Oryza sativa LOC_Os12g07740 protein-synthesizing GTPase

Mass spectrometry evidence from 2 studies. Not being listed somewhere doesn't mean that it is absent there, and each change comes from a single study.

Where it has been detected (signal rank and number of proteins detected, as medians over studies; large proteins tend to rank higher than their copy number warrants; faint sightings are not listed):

shoot (Oryza sativa with Rhizoctonia solani); #600 of 4300 (1 study)
shoot; #620 of 4300 (1 study)
leaf (Oryza sativa with Magnaporthe oryzae); #1500 of 2300 (1 study)